Coro1c (Coronin-1C), Mus musculus (entries 1 to 280 of 561)

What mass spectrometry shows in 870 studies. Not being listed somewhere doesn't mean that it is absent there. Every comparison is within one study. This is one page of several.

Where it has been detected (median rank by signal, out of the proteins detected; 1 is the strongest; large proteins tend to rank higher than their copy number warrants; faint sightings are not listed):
  liver endothelial cells [no. 91 of 4100 (1 study)]
  aortic root [no. 89 of 2400 (1 study)]
  liver sinusoidal endothelial cells [no. 150 of 6500 (1 study)]
  macrophages [no. 170 of 5500 (2 studies, 73 to 260)]
  cortical neurons (Mus musculus with West Nile virus) [no. 160 of 4800 (1 study)]
  cecum [no. 160 of 4200 (1 study)]
  spinal cord stem cell cultures [no. 180 of 4900 (1 study)]
  cultured microglia [no. 230 of 7000 (1 study)]
  superior mesenteric artery [no. 140 of 2400 (1 study)]
  kidney glomerulus [no. 280 of 8800 (1 study)]
  alveolar macrophages [no. 190 of 4000 (1 study)]
  bone marrow inflammatory monocytes [no. 250 of 6700 (1 study)]
  IMG microglial cells [no. 280 of 7700 (2 studies, 160 to 400)]
  intestinal villus [no. 100 of 1000 (1 study)]
  pancreatic cancer organoids [no. 240 of 5100 (1 study)]
  Hoxb8-derived macrophages [no. 240 of 5100 (2 studies, 200 to 290)]
  peritoneal macrophages [no. 290 of 6800 (1 study)]
  bEnd.3 cells [no. 260 of 5300 (2 studies, 70 to 440)]
  colon [no. 220 of 3300 (12 studies, middle half 170 to 420)]
  bone marrow-derived macrophages [no. 230 of 3600 (13 studies, middle half 200 to 280)]
  alveolar type 2 cells [no. 240 of 3700 (1 study)]
  spinal cord macrophages [no. 360 of 8400 (1 study)]
  intestinal smooth muscle [no. 120 of 960 (1 study)]
  large intestine [no. 350 of 7300 (1 study)]
  kidney medullary cells [no. 270 of 4200 (1 study)]
  mast cells [no. 350 of 6600 (1 study)]
  mIMCD-3 cells [no. 310 of 5100 (2 studies, 190 to 420)]
  primary myoblasts [no. 310 of 5000 (2 studies, 230 to 390)]
  thoracic aorta [no. 290 of 4400 (2 studies, 170 to 410)]
  immortalized bone marrow-derived macrophages [no. 300 of 4400 (5 studies, 180 to 480)]
  bone marrow-derived dendritic cells (Mus musculus with Murine coronavirus) [no. 230 of 2600 (1 study)]
  pulmonary artery smooth muscle cells [no. 220 of 2200 (1 study)]
  E0771 cells [no. 360 of 6000 (1 study)]
  preosteoclasts [no. 360 of 5600 (1 study)]
  bone marrow-derived macrophages (Mus musculus with Mycobacterium avium) [no. 220 of 2100 (1 study)]
  mesangial cells [no. 300 of 3500 (1 study)]
  induced regulatory T cells [no. 310 of 3800 (1 study)]
  stomach [no. 440 of 7700 (3 studies, 370 to 450)]
  small mesenteric artery [no. 170 of 1100 (1 study)]
  cortical projection neurons [no. 190 of 1400 (1 study)]
  MH22a cells [no. 410 of 6300 (1 study)]
  Neuro-2a cells [no. 380 of 5200 (4 studies, 280 to 860)]
  distal colon [no. 410 of 6000 (1 study)]
  aorta [no. 280 of 2800 (6 studies, 190 to 530)]
  N9 microglia [no. 430 of 6300 (1 study)]
  tenocytes [no. 430 of 6200 (1 study)]
  prefrontal cortex [no. 410 of 5600 (4 studies, 330 to 1500)]
  gonadal white adipocytes [no. 480 of 7600 (1 study)]
  neuroblastoma tumor [no. 500 of 8200 (2 studies, 430 to 570)]
  intestine [no. 430 of 6000 (4 studies, 220 to 1200)]
  bone marrow monocytes [no. 360 of 4100 (1 study)]
  MEF cells [no. 400 of 5100 (1 study)]
  glomerular endothelial cells [no. 360 of 4000 (1 study)]
  ileum (Mus musculus with Schistosoma mansoni) [no. 190 of 1100 (1 study)]
  colon epithelium (Mus musculus with Citrobacter rodentium) [no. 450 of 6300 (1 study)]
  germinal vesicle oocytes [no. 350 of 3800 (2 studies, 320 to 380)]
  frontal cortex [no. 370 of 4200 (3 studies, 200 to 850)]
  spermatogonia [no. 450 of 5900 (2 studies, 310 to 580)]
  small intestine [no. 450 of 6000 (2 studies, 300 to 610)]
  osteoclasts [no. 340 of 3400 (1 study)]
  inhibitory forebrain neurons [no. 360 of 3800 (1 study)]
  J774A.1 cells [no. 330 of 3200 (2 studies, 290 to 380)]
  dentate gyrus [no. 360 of 3800 (2 studies, 160 to 570)]
  late 2-cell embryo [no. 430 of 5200 (2 studies, 360 to 500)]
  glomeruli [no. 590 of 9700 (1 study)]
  proximal colon [no. 460 of 5900 (1 study)]
  small cell lung cancer cells [no. 460 of 5700 (1 study)]
  blastocyst [no. 390 of 4200 (5 studies, 230 to 460)]
  T-cell blasts [no. 400 of 4100 (1 study)]
  cortical cultures (Mus musculus with Human alphaherpesvirus 1) [no. 400 of 4100 (1 study)]
  late 1-cell embryo [no. 450 of 5200 (2 studies, 380 to 520)]
  KP-1 cells [no. 380 of 3600 (1 study)]
  pericytes [no. 460 of 5000 (1 study)]
  embryonic cerebral cortex [no. 500 of 6200 (2 studies, 470 to 540)]
  olfactory bulb [no. 390 of 3600 (3 studies, 170 to 660)]
  embryo [no. 480 of 5400 (2 studies, 240 to 710)]
  primary neurons [no. 470 of 5000 (2 studies, 360 to 580)]
  natural killer cells [no. 450 of 4600 (2 studies, 370 to 520)]
  epididymal white adipose tissue [no. 470 of 4800 (5 studies, 310 to 1700)]
  intestinal epithelial cells [no. 580 of 7300 (1 study)]
  CLU177 cells [no. 440 of 4100 (1 study)]
  cortical neurons [no. 480 of 4900 (9 studies, middle half 220 to 600)]
  lung fibroblasts [no. 590 of 7100 (1 study)]
  blood myeloid cells [no. 540 of 6000 (1 study)]
  B16 cells [no. 530 of 5600 (1 study)]
  hippocampal neurons [no. 600 of 7300 (2 studies, 470 to 740)]
  bone marrow-derived dendritic cells [no. 380 of 2900 (2 studies, 260 to 500)]
  jejunum [no. 480 of 4500 (4 studies, 310 to 650)]
  RAW264.7 cells (Mus musculus with Streptococcus suis) [no. 390 of 2800 (1 study)]
  MII oocytes [no. 450 of 3800 (4 studies, 350 to 590)]
  NSC-34 cells [no. 590 of 6300 (1 study)]
  colon (Mus musculus with Citrobacter rodentium) [no. 510 of 4700 (1 study)]
  Purkinje cells [no. 380 of 2600 (1 study)]
  embryo head [no. 640 of 7400 (1 study)]
  spermatocytes [no. 620 of 7000 (1 study)]
  nucleus pulposus [no. 490 of 4300 (1 study)]
  fibroblasts [no. 600 of 6400 (2 studies, 550 to 650)]
  striatum [no. 520 of 4700 (11 studies, middle half 450 to 680)]
  medial prefrontal cortex [no. 370 of 2400 (1 study)]
  neural retina [no. 600 of 6200 (2 studies, 250 to 950)]
  posterior presomitic mesoderm [no. 650 of 7400 (1 study)]
  neural stem cells [no. 450 of 3600 (4 studies, 140 to 890)]
  cornea [no. 240 of 1000 (2 studies, 240 to 250)]
  lymph node T cells [no. 640 of 7000 (1 study)]
  lung tumor [no. 580 of 5500 (1 study)]
  cortical astrocytes [no. 480 of 3900 (2 studies, 390 to 580)]
  LLC cells [no. 570 of 5500 (1 study)]
  naive CD8+ T cells [no. 530 of 4700 (2 studies, 360 to 700)]
  NIH-3T3 cells [no. 550 of 4900 (7 studies, 350 to 840)]
  peritoneal exudate cells [no. 550 of 4700 (1 study)]
  morula [no. 390 of 2400 (4 studies, 320 to 800)]
  gastric epithelial cells [no. 530 of 4400 (1 study)]
  lung [no. 570 of 5000 (22 studies, middle half 380 to 820)]
  middle cerebral artery [no. 270 of 1100 (1 study)]
  oocytes [no. 360 of 2000 (7 studies, 190 to 1000)]
  muscle stem cells [no. 630 of 5900 (2 studies, 560 to 700)]
  MutuDC cells [no. 660 of 6400 (1 study)]
  neural progenitor cells [no. 400 of 2400 (3 studies, 400 to 960)]
  B16-F10 cells [no. 710 of 7400 (1 study)]
  anterior presomitic mesoderm [no. 720 of 7500 (1 study)]
  spinal cord neural stem cells [no. 610 of 5400 (1 study)]
  monocytic MDSCs [no. 360 of 1900 (1 study)]
  hippocampus [no. 540 of 4100 (46 studies, middle half 410 to 690)]
  lymph node fibroblastic reticular cells [no. 440 of 2800 (1 study)]
  colonic mucus [no. 330 of 1500 (1 study)]
  somites [no. 730 of 7500 (1 study)]
  intestinal crypt (Paneth cell-enriched) [no. 270 of 1000 (1 study)]
  ventral tegmental area [no. 480 of 3200 (1 study)]
  γδT17 cells [no. 670 of 6100 (1 study)]
  LM3 cells [no. 660 of 5800 (1 study)]
  4-cell embryo [no. 360 of 1700 (4 studies, 290 to 590)]
  8-cell embryo [no. 380 of 1900 (4 studies, 250 to 510)]
  cardiac outflow tract [no. 690 of 6200 (1 study)]
  cornea (Mus musculus with Homo sapiens) [no. 250 of 830 (1 study)]
  cerebral cortex [no. 590 of 4400 (16 studies, middle half 490 to 680)]
  AML cells [no. 660 of 5600 (1 study)]
  glomerulus [no. 580 of 4200 (5 studies, 58 to 990)]
  immortalized macrophages [no. 520 of 3400 (2 studies, 390 to 650)]
  granulosa cells [no. 500 of 3200 (1 study)]
  BV-2 cells [no. 700 of 6000 (5 studies, 330 to 910)]
  embryonic fibroblasts [no. 630 of 4800 (26 studies, middle half 520 to 820)]
  blood basophils [no. 550 of 3700 (1 study)]
  brain [no. 610 of 4400 (47 studies, middle half 440 to 790)]
  aortic arch [no. 380 of 1700 (3 studies, 230 to 420)]
  metaphase II oocytes [no. 370 of 1600 (1 study)]
  CD4+ T cells [no. 720 of 6100 (9 studies, middle half 640 to 870)]
  cortico-hippocampal neurons [no. 570 of 3800 (1 study)]
  cytotoxic T cells [no. 750 of 6600 (5 studies, 440 to 950)]
  blood progenitor cells [no. 840 of 8300 (1 study)]
  GT1-7 cells [no. 580 of 3700 (1 study)]
  skin fibroblasts [no. 690 of 5400 (1 study)]
  cardiac endothelial cells [no. 440 of 2100 (1 study)]
  cortical cultures [no. 490 of 2700 (2 studies, 440 to 550)]
  podocytes [no. 710 of 5500 (2 studies, 280 to 1100)]
  peritoneal mast cells [no. 660 of 4700 (1 study)]
  gastruloids [no. 690 of 5000 (1 study)]
  C2C12 cells [no. 760 of 6100 (2 studies, 560 to 960)]
  visceral adipose tissue [no. 780 of 6300 (2 studies, 710 to 840)]
  mixed forebrain culture [no. 570 of 3300 (1 study)]
  RAW264.7 cells [no. 690 of 4900 (5 studies, 300 to 740)]
  cerebellum [no. 580 of 3500 (12 studies, middle half 420 to 810)]
  Hoxb8-FL cells [no. 500 of 2600 (1 study)]
  colon epithelial cells [no. 680 of 4700 (5 studies, 370 to 990)]
  peripheral nerve [no. 540 of 2900 (1 study)]
  lens [no. 550 of 3100 (2 studies, 430 to 680)]
  NCU10K cells [no. 600 of 3600 (1 study)]
  ileum [no. 400 of 1600 (3 studies, 230 to 550)]
  carotid artery [no. 180 of 300 (1 study)]
  pluripotent stem cells [no. 850 of 7000 (1 study)]
  preMegE bone marrow progenitors [no. 660 of 4200 (1 study)]
  thalamus [no. 730 of 5200 (2 studies, 650 to 810)]
  type II pneumocytes [no. 410 of 1600 (1 study)]
  2-cell embryo [no. 440 of 1800 (2 studies, 390 to 480)]
  retinal progenitor cells [no. 700 of 4700 (1 study)]
  circle of Willis [no. 640 of 4000 (1 study)]
  bone marrow neutrophils [no. 650 of 4000 (3 studies, 500 to 820)]
  cortex [no. 600 of 3400 (4 studies, 360 to 3100)]
  neocortex [no. 740 of 5100 (1 study)]
  cultured hippocampal neurons [no. 690 of 4400 (1 study)]
  lung tumor-derived cells [no. 440 of 1800 (1 study)]
  CD8+ T cells [no. 840 of 6500 (15 studies, middle half 750 to 1000)]
  paw skin [no. 860 of 6900 (2 studies, 860 to 870)]
  lineage-negative bone marrow cells [no. 660 of 4000 (1 study)]
  retina [no. 650 of 3800 (14 studies, middle half 620 to 920)]
  Hepa 1-6 cells [no. 830 of 6100 (2 studies, 610 to 1000)]
  subcutaneous adipose tissue [no. 840 of 6200 (2 studies, 770 to 900)]
  small intestine epithelium [no. 690 of 4200 (2 studies, 500 to 890)]
  embryonic stem cells [no. 750 of 4900 (26 studies, middle half 650 to 1000)]
  hypothalamus [no. 670 of 3900 (9 studies, middle half 460 to 1100)]
  head [no. 820 of 5800 (1 study)]
  splenic red pulp macrophages [no. 870 of 6400 (1 study)]
  spleen [no. 870 of 6300 (12 studies, middle half 380 to 1200)]
  iKras PDAC cells [no. 790 of 5100 (1 study)]
  spleen B cells [no. 850 of 5900 (2 studies, 760 to 940)]
  muscle satellite cells [no. 580 of 2700 (1 study)]
  forebrain [no. 760 of 4700 (2 studies, 340 to 1200)]
  brainstem [no. 790 of 5000 (2 studies, 760 to 810)]
  lung neutrophils [no. 710 of 4000 (2 studies, 270 to 1200)]
  suprachiasmatic nucleus [no. 440 of 1500 (1 study)]
  1-cell embryo [no. 510 of 2000 (2 studies, 410 to 610)]
  T cells [no. 890 of 6100 (3 studies, 600 to 1500)]
  forepaw [no. 670 of 3500 (1 study)]
  pancreatic cancer cells [no. 970 of 7100 (1 study)]
  diaphragm [no. 900 of 6100 (1 study)]
  CGR8 cells [no. 900 of 6000 (1 study)]
  spinal cord [no. 660 of 3300 (6 studies, 430 to 1100)]
  KPK cells [no. 710 of 3700 (1 study)]
  naive CD4+ T cells [no. 700 of 3500 (4 studies, 580 to 1100)]
  periodontal ligament [no. 270 of 500 (1 study)]
  nucleus accumbens [no. 500 of 1700 (4 studies, 440 to 810)]
  bronchoalveolar lavage fluid [no. 390 of 1100 (3 studies, 94 to 720)]
  activated splenocytes [no. 870 of 5000 (1 study)]
  BMA3.1A7 cells [no. 920 of 5500 (1 study)]
  thymus [no. 1100 of 7800 (3 studies, 900 to 1500)]
  trachea [no. 450 of 1300 (1 study)]
  skin [no. 650 of 2600 (4 studies, 440 to 840)]
  tear fluid [no. 460 of 1300 (2 studies, 450 to 470)]
  microglia [no. 960 of 5600 (10 studies, middle half 520 to 1000)]
  pancreas [no. 1100 of 7400 (2 studies, 840 to 1400)]
  preCFU-E bone marrow progenitors [no. 860 of 4400 (1 study)]
  gonadal adipose tissue [no. 1000 of 6400 (1 study)]
  intestinal crypts [no. 800 of 3800 (2 studies, 440 to 1200)]
  intestinal organoids [no. 880 of 4600 (3 studies, 510 to 980)]
  saliva [no. 690 of 2700 (1 study)]
  Hoxb8-derived neutrophils [no. 830 of 3900 (1 study)]
  reprogrammed hepatocytes [no. 820 of 3800 (1 study)]
  fetal liver HSPCs [no. 820 of 3800 (1 study)]
  Pfa1 embryonic fibroblasts [no. 590 of 1900 (1 study)]
  hepatocytes [no. 1100 of 7100 (2 studies, 1100 to 1200)]
  subcutaneous white adipose tissue [no. 1100 of 6100 (3 studies, 900 to 1500)]
  ML-1 cells [no. 1100 of 7000 (1 study)]
  B cells [no. 1100 of 6000 (3 studies, 830 to 1600)]
  sublingual gland [no. 850 of 3900 (1 study)]
  full-grown oocytes [no. 780 of 3200 (2 studies, 480 to 1100)]
  cancer-associated fibroblasts [no. 1000 of 5500 (1 study)]
  Th17 cells [no. 940 of 4600 (2 studies, 790 to 1100)]
  motor cortex [no. 630 of 2100 (1 study)]
  heart left ventricle [no. 900 of 4200 (5 studies, 350 to 1400)]
  calvarial osteoblasts [no. 970 of 4800 (1 study)]
  tail tendon [no. 680 of 2300 (1 study)]
  leukemia stem cells [no. 1100 of 6100 (2 studies, 470 to 1700)]
  J774A.1 cells (Mus musculus with Mycobacterium smegmatis) [no. 300 of 430 (1 study)]
  Ba/F3 cells [no. 1000 of 4900 (3 studies, 810 to 1000)]
  right atrium [no. 1100 of 5500 (2 studies, 1000 to 1100)]
  MC3T3 cells [no. 320 of 480 (1 study)]
  lung adenocarcinoma cells [no. 1100 of 5500 (1 study)]
  lung endothelial cells [no. 440 of 900 (1 study)]
  tendon [no. 800 of 3000 (2 studies, 760 to 830)]
  oocytes and preimplantation embryos [no. 750 of 2600 (1 study)]
  splenic CD4+ T cells [no. 600 of 1700 (1 study)]
  corpus callosum [no. 1100 of 5100 (2 studies, 700 to 1400)]
  dentate gyrus granule cell layer [no. 900 of 3700 (1 study)]
  back skin [no. 890 of 3600 (1 study)]
  lens fiber cells [no. 720 of 2300 (1 study)]
  synovial fluid [no. 670 of 2000 (1 study)]
  activated T cells [no. 720 of 2300 (1 study)]
  bone marrow pro/pre-B cells [no. 990 of 4200 (1 study)]
  hippocampal CA pyramidal cell layer [no. 940 of 3800 (1 study)]
  cardiomyocytes [no. 1200 of 5800 (2 studies, 920 to 1400)]
  3T3-L1 adipocytes [no. 850 of 3000 (1 study)]
  skeletal muscle endothelial cells [no. 450 of 810 (1 study)]
  sciatic nerve [no. 1200 of 5500 (6 studies, 460 to 2300)]
  left atrium [no. 1200 of 5300 (2 studies, 1100 to 1200)]
  muscle [no. 950 of 3500 (2 studies, 620 to 1300)]
  pancreatic islets [no. 1200 of 5700 (6 studies, 940 to 2400)]
  hematopoietic progenitor cells [no. 1300 of 6600 (1 study)]
  kidney [no. 1200 of 5100 (26 studies, middle half 920 to 1400)]
  C2C12 myotubes [no. 1000 of 3700 (4 studies, 540 to 2100)]
  bone marrow stromal cells [no. 460 of 800 (1 study)]
  RIL-175 cells [no. 720 of 1900 (1 study)]
  hepatoma cells [no. 1500 of 8600 (1 study)]
  CT26 cells [no. 760 of 2100 (1 study)]
  activated CD4+ T cells [no. 1100 of 4600 (2 studies, 970 to 1300)]
  activated B cells [no. 1500 of 7800 (2 studies, 1300 to 1700)]
  prostate [no. 930 of 3100 (2 studies)]
  testis [no. 1300 of 5500 (8 studies, middle half 1200 to 1800)]
  renal proximal tubule cells [no. 770 of 2000 (1 study)]
  ovary [no. 1400 of 6900 (2 studies, 1100 to 1800)]
  back skin dermis [no. 770 of 1900 (1 study)]
  ear dermis [no. 790 of 2000 (1 study)]